Rattus norvegicus Valine--tRNA ligase (Vars1)

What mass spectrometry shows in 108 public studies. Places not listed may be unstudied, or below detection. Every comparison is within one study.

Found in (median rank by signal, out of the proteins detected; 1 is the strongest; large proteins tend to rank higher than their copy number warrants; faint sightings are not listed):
INS-1 cells  no. 200 of 5000 (1 study)
spermatids  no. 180 of 4200 (1 study)
neurointermediate lobe of pituitary  no. 260 of 7400 (2 studies, 230 to 290)
spermatocytes  no. 230 of 4300 (1 study)
heart primordium  no. 300 of 7200 (1 study)
RCS cells  no. 210 of 3400 (1 study)
cultured neuronal cells  no. 310 of 6300 (1 study)
cardiac fibroblasts  no. 220 of 2800 (1 study)
INS-1 832/13 cells  no. 240 of 3200 (1 study)
primitive heart tube  no. 380 of 7100 (1 study)
cardiomyocyte-neuron co-culture  no. 230 of 2500 (1 study)
ovary  no. 260 of 2400 (1 study)
Sertoli cells  no. 380 of 4400 (1 study)
C6 cells  no. 210 of 1300 (1 study)
INS-1E cells  no. 470 of 6300 (2 studies, 69 to 870)
NR8383 macrophages  no. 220 of 1300 (1 study)
PC12 cells  no. 370 of 3600 (3 studies, 110 to 690)
cardiomyocytes  no. 370 of 3500 (4 studies, 270 to 960)
left ventricle  no. 490 of 5400 (1 study)
lateral septum  no. 430 of 3800 (1 study)
thymus  no. 450 of 3800 (1 study)
astrocytes  no. 380 of 2200 (2 studies, 220 to 530)
R28 cells  no. 520 of 4200 (1 study)
cochlea  no. 370 of 2000 (1 study)
testis  no. 470 of 3000 (4 studies, 390 to 860)
right atrium  no. 660 of 5700 (1 study)
oligodendrocyte precursor cells  no. 530 of 3400 (1 study)
left atrium  no. 700 of 5600 (1 study)
NR8383 cells  no. 570 of 3700 (2 studies, 210 to 920)
heart left ventricle  no. 560 of 3300 (4 studies, 300 to 1000)
prostate  no. 620 of 3900 (1 study)
cortical neurons  no. 580 of 3300 (2 studies, 360 to 810)
frontal cortex  no. 770 of 5800 (2 studies, 730 to 820)
right ventricle  no. 590 of 3200 (2 studies, 570 to 620)
submandibular gland  no. 780 of 4700 (1 study)
heart ventricle  no. 560 of 2100 (1 study)
medial amygdala  no. 830 of 4500 (1 study)
nucleus accumbens  no. 960 of 5900 (2 studies, 950 to 970)
heart  no. 690 of 3100 (12 studies, middle half 580 to 870)
skeletal muscle  no. 700 of 2600 (2 studies, 670 to 720)
trigeminal ganglion  no. 990 of 4800 (1 study)
spleen  no. 780 of 2600 (1 study)
lung  no. 1100 of 5100 (3 studies, 990 to 1500)
plantaris muscle  no. 540 of 1100 (1 study)
medial prefrontal cortex  no. 1100 of 4500 (1 study)
neocortex  no. 970 of 3300 (1 study)
liver  no. 940 of 3000 (14 studies, middle half 760 to 1000)
brain  no. 980 of 3200 (9 studies, middle half 710 to 1400)
hippocampus  no. 1200 of 4600 (8 studies, middle half 780 to 1700)
cerebellum molecular layer  no. 1300 of 5100 (1 study)
muscle  no. 690 of 1400 (1 study)
primary hepatocytes  no. 840 of 2200 (1 study)
bone marrow mesenchymal stromal cells  no. 1600 of 7300 (1 study)
cerebellar white matter  no. 1300 of 4900 (1 study)
spinal cord  no. 1600 of 5500 (4 studies, 850 to 2400)
cerebrospinal fluid  no. 660 of 990 (1 study)
colon  no. 990 of 1800 (1 study)
cerebral cortex  no. 1500 of 3900 (1 study)
atrial cardiomyocytes  no. 1700 of 4400 (1 study)
kidney  no. 1600 of 4000 (6 studies, 1300 to 2000)
biotube graft  no. 1100 of 1600 (1 study)
spinal dorsal horn  no. 1200 of 1700 (1 study)
glomerulus  no. 2200 of 6200 (1 study)
kidney tubules  no. 2500 of 5900 (1 study)

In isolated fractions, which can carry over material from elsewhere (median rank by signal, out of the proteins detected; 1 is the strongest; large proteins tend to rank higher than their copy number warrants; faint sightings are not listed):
spermatids, manchette  no. 88 of 1700 (1 study)
PC12 cells, culture medium  no. 200 of 1600 (2 studies, 130 to 270)
cultured neurons, membranes  no. 270 of 2300 (1 study)
cultured neuronal cells, culture medium  no. 320 of 2900 (1 study)
INS-1E cells, membranes  no. 650 of 9300 (1 study)
L6 myoblasts, membranes  no. 610 of 6200 (1 study)
INS-1E cells, cytoplasm  no. 690 of 6800 (1 study)
prefrontal cortex, synaptosomes  no. 410 of 1800 (1 study)
brain, synaptic vesicles  no. 830 of 3200 (1 study)
frontal cortex, synaptosomes  no. 1300 of 6700 (1 study)
liver, microsomes  no. 1400 of 5400 (1 study)
INS-1E cells, nucleus  no. 2700 of 9300 (1 study)

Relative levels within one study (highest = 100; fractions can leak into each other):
testis 100, skeletal muscle 45, liver 43, brain 34, down to kidney 17
testis 100, skeletal muscle 53, lung 29, kidney 26
tumor cell spheroids 100, angiotumoroids 87, microvascular fragment spheroids 44
fractions of INS-1E cells: cytoplasm 100, membranes 77, whole 55, nucleus 13

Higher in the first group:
angiotumoroids of primary rat breast tumor cells co-cultured with adipose-derived microvascular fragments in low-attachment culture vs spheroids of rat adipose-derived microvascular fragments grown in low-attachment culture; angiotumoroid (tumor cells plus microvascular fragments) vs microvascular fragment spheroid: 1.9x (n=4)

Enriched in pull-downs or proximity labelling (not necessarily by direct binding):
streptavidin pull-downs from adult rat cardiomyocytes expressing Cavβ2b-V5-APEX2, treated with biotin-phenol; biotinylated (+H2O2) vs non-activated (-H2O2) Cavβ2b-APEX2 pull-down: quantified only in with H2O2 (n=3)

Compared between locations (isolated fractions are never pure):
femoral bone tissue of rats; defect callus with scaffold vs contralateral bone, diabetic rats, 21 days: 1.4x lower (n=4)
Rattus norvegicus INS-1E cells; nucleus vs total lysate: 4.6x lower (n=3)
heart tissue of rats; left atrium vs left ventricle: 1.9x lower (n=3)
Rattus norvegicus; leg muscle vs kidney: 2.2x higher (n=4)
Rattus norvegicus; testis vs liver, both fresh frozen: 3x higher (n=4)
Rattus norvegicus; testis vs kidney: 3.8x higher (n=4)
Rattus norvegicus; testis vs liver: 1.8x higher (n=3)